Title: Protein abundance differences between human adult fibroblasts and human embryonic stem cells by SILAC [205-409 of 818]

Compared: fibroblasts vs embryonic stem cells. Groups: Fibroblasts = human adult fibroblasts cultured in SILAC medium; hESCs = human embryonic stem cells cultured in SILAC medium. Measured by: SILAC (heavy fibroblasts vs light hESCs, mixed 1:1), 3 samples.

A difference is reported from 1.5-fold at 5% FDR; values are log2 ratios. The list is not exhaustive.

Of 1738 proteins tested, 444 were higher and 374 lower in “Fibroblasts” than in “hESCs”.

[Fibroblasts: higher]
gene name	protein id	log2 fold change	consistent replicates
CAV1	Q03135	+2.1	3/3
COL5A1	P20908	+2.1	3/3
GSTK1	Q9Y2Q3	+2.1	3/3
CKAP4	Q07065	+2.1	3/3
TBL2	Q9Y4P3	+2.1	3/3
ITGA5	P08648	+2.0	3/3
NIPSNAP3A	Q9UFN0	+2.0	3/3
SUCLG2	Q96I99	+2.0	3/3
ECE1	P42892	+2.0	2/2
NNT	Q13423	+2.0	3/3
SERPINE1	P05121	+2.0	3/3
ERO1A	Q96HE7	+2.0	3/3
IDH2	P48735	+2.0	3/3
RFTN1	Q14699	+2.0	3/3
PRKAR1A	P10644	+2.0	3/3
UGDH	O60701	+2.0	3/3
NPTN	Q9Y639	+1.9	3/3
RAB23	Q9ULC3	+1.9	2/2
TLN1	Q9Y490	+1.9	3/3
MFGE8	Q08431	+1.9	3/3
FAM114A1	Q8IWE2	+1.9	3/3
H1-10	Q92522	+1.9	3/3
RNH1	P13489	+1.9	3/3
CRTAP	O75718	+1.9	3/3
ACAD9	Q9H845	+1.8	2/2
PDLIM7	Q9NR12	+1.8	3/3
LRP1	Q07954	+1.8	3/3
FKBP11	Q9NYL4	+1.8	3/3
CRAT	P43155	+1.8	2/2
ANO10	Q9NW15	+1.8	3/3
COL12A1	Q99715	+1.8	3/3
CD63	P08962	+1.7	3/3
ACOX1	Q15067	+1.7	2/2
ACTN4	O43707	+1.7	3/3
EMD	P50402	+1.7	3/3
RHOG	P84095	+1.7	2/2
SCP2	P22307	+1.7	3/3
RRBP1	Q9P2E9	+1.7	3/3
RAI14	Q9P0K7	+1.7	3/3
TEAD1	P28347	+1.7	2/2
P3H1	Q32P28	+1.7	3/3
CAPN2	P17655	+1.7	3/3
SLC44A2	Q8IWA5	+1.7	3/3
PITRM1	Q5JRX3	+1.7	3/3
SH3BP4	Q9P0V3	+1.7	3/3
DECR1	Q16698	+1.7	3/3
SLC35B2	Q8TB61	+1.7	3/3
MPRIP	Q6WCQ1	+1.7	2/2
SCCPDH	Q8NBX0	+1.7	3/3
LDHA	P00338	+1.7	3/3
PCYOX1	Q9UHG3	+1.7	3/3
ECI2	O75521	+1.7	3/3
AP2A1	O95782	+1.6	3/3
RTN4	Q9NQC3	+1.6	3/3
ETFA	P13804	+1.6	3/3
GLS	O94925	+1.6	3/3
RER1	O15258	+1.6	3/3
HM13	Q8TCT9	+1.6	3/3
ERLIN1	O75477	+1.6	3/3
AFAP1	Q8N556	+1.6	3/3
GNG12	Q9UBI6	+1.6	3/3
LAMP2	P13473	+1.6	3/3
TMEM214	Q6NUQ4	+1.6	3/3
TPM2	P07951	+1.6	3/3
MYO1B	O43795	+1.6	3/3
TXNDC5	Q8NBS9	+1.6	3/3
DNAJC13	O75165	+1.6	3/3
LRRC59	Q96AG4	+1.6	3/3
ALDH1B1	P30837	+1.6	3/3
HSPB1	P04792	+1.6	3/3
DDR2	Q16832	+1.6	2/2
PPFIBP1	Q86W92	+1.6	3/3
FAHD1	Q6P587	+1.6	3/3
OSBPL3	Q9H4L5	+1.6	3/3
NSF	P46459	+1.6	3/3
GOLIM4	O00461	+1.5	3/3
ABCD3	P28288	+1.5	3/3
HDLBP	Q00341	+1.5	3/3
FKBP2	P26885	+1.5	3/3
FLNC	Q14315	+1.5	3/3
POFUT1	Q9H488	+1.5	3/3
TRIM25	Q14258	+1.5	3/3
ETFB	P38117	+1.5	3/3
SRPRA	P08240	+1.5	3/3
DHRS7	Q9Y394	+1.5	2/2
SEC24D	O94855	+1.5	3/3
RAP1B/RAP1BL	P61224	+1.5	3/3
CAMK2D	Q13557	+1.5	3/3
BPNT2	Q9NX62	+1.5	3/3
PYGB	P11216	+1.5	3/3
SEC23A	Q15436	+1.5	3/3
SEL1L	Q9UBV2	+1.5	2/2
RAB14	P61106	+1.5	3/3
PRKACA/PRKACB	P17612	+1.4	3/3
NPC1	O15118	+1.4	3/3
LAMP1	P11279	+1.4	3/3
ARHGEF2	Q92974	+1.4	3/3
AP2M1	Q96CW1	+1.4	3/3
PICALM	Q13492	+1.4	3/3
PPIB	P23284	+1.4	3/3
ERBIN	Q96RT1	+1.4	3/3
TP53BP1	Q12888	+1.4	2/2
SPARC	P09486	+1.4	2/2

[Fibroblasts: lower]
gene name	accession	log2 fold change	consistent replicates
DPPA4	Q7L190	-1.6	2/2
CKB	P12277	-1.6	3/3
CSRP2	Q16527	-1.6	3/3
VCL	P18206	-1.6	3/3
CHORDC1	Q9UHD1	-1.6	3/3
DDT/DDTL	P30046	-1.6	2/2
CD2AP	Q9Y5K6	-1.6	3/3
HINT1	P49773	-1.6	3/3
PLD3	Q8IV08	-1.6	2/2
GALNT7	Q86SF2	-1.6	3/3
NLN	Q9BYT8	-1.5	3/3
XPOT	O43592	-1.5	3/3
GLRX3	O76003	-1.5	3/3
SRI	P30626	-1.5	2/2
HSP90AB1	P08238	-1.5	3/3
PAWR	Q96IZ0	-1.5	3/3
NIPSNAP1	Q9BPW8	-1.5	3/3
SHMT2	P34897	-1.5	3/3
MTAP	Q13126	-1.5	3/3
GOT1	P17174	-1.5	3/3
APP	Q5IS80	-1.5	3/3
EZR	P15311	-1.5	3/3
PPAT	Q06203	-1.5	2/2
XPO5	Q9HAV4	-1.5	3/3
DBI	P07108	-1.5	2/2
MCAM	P43121	-1.5	3/3
UBE2O	Q9C0C9	-1.4	2/2
NUDT5	Q9UKK9	-1.4	3/3
FSCN1	Q16658	-1.4	3/3
SLC25A4	P12235	-1.4	3/3
HSPE1	P61604	-1.4	3/3
SEC23B	Q15437	-1.4	2/2
ALDH3A2	P51648	-1.4	3/3
UMPS	P11172	-1.4	2/2
SET/SETSIP	Q01105	-1.4	3/3
GMFB	P60983	-1.4	2/2
HMGA1	P17096	-1.4	3/3
TFAM	Q00059	-1.4	2/2
RRM2	P31350	-1.4	3/3
AKR1A1	P14550	-1.4	3/3
HSPA4	P34932	-1.4	3/3
LBR	Q14739	-1.3	3/3
YARS1	P54577	-1.3	3/3
NME1	P15531	-1.3	3/3
RANBP1	P43487	-1.3	3/3
TRAP1	Q12931	-1.3	3/3
NAMPT	P43490	-1.3	3/3
XPNPEP1	Q9NQW7	-1.3	3/3
MSMO1	Q15800	-1.3	3/3
PAK1	Q13153	-1.3	3/3
PYCARD	Q9ULZ3	-1.3	2/2
SERBP1	Q8NC51	-1.3	3/3
CYRIB	Q9NUQ9	-1.3	2/2
GFPT2	O94808	-1.3	3/3
OLA1	Q9NTK5	-1.3	3/3
ACOT7	O00154	-1.3	3/3
TIA1	P31483	-1.3	2/2
ECPAS	Q5VYK3	-1.3	3/3
PPIA	P62937	-1.3	3/3
TOP2A	P11388	-1.3	3/3
STK26	Q9P289	-1.3	3/3
NUTF2	P61970	-1.3	3/3
SSBP1	Q04837	-1.2	3/3
PGAM1	P18669	-1.2	3/3
FASN	P49327	-1.2	3/3
PXN	P49023	-1.2	3/3
IPO9	Q96P70	-1.2	2/2
BZW2	Q9Y6E2	-1.2	2/2
YARS2	Q9Y2Z4	-1.2	2/2
RBPMS	Q93062	-1.2	2/2
HELLS	Q9NRZ9	-1.2	2/2
PRDX1	Q06830	-1.2	3/3
DHCR24	Q15392	-1.2	3/3
CSE1L	P55060	-1.2	3/3
AHSA1	O95433	-1.2	2/2
ADH5	P11766	-1.2	3/3
CAD	P27708	-1.2	3/3
TES	Q9UGI8	-1.2	3/3
PFKM	P08237	-1.2	3/3
CEBPZ	Q03701	-1.2	3/3
TRIM28	Q13263	-1.2	3/3
PFN1	P07737	-1.2	3/3
EIF4B	P23588	-1.2	3/3
FAR1	Q8WVX9	-1.2	3/3
MAGED2	Q9UNF1	-1.2	3/3
APEH	P13798	-1.2	3/3
PYGL	P06737	-1.2	3/3
WARS1	P23381	-1.1	3/3
MAN2A1	Q16706	-1.1	3/3
DHCR7	Q9UBM7	-1.1	2/2
NOP2	P46087	-1.1	2/2
OGA	O60502	-1.1	3/3
COTL1	Q14019	-1.1	2/2
PITPNB	P48739	-1.1	3/3
AFG3L2	Q9Y4W6	-1.1	2/2
PPA1	Q15181	-1.1	3/3
TFCP2	Q12800	-1.1	3/3
CYP51A1	Q16850	-1.1	3/3
SMS	P52788	-1.1	3/3
FDPS	P14324	-1.1	2/2
POU5F1	E9LR75	-1.1	2/2
TAGLN	Q01995	-1.1	3/3